# NDUFA5 – NADH:ubiquinone oxidoreductase subunit A5 in Chlorocebus sabaeus

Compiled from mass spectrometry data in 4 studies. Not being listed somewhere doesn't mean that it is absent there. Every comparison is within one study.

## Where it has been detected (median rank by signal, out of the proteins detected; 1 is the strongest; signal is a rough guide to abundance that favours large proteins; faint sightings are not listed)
• COS-7 cells: #1900 of 7900 (1 study)
• Vero E6 cells (Chlorocebus sabaeus with Severe acute respiratory syndrome coronavirus 2): #2200 of 4400 (3 studies, 1400 to 2800)
• Vero E6 cells: #2800 of 6100 (1 study)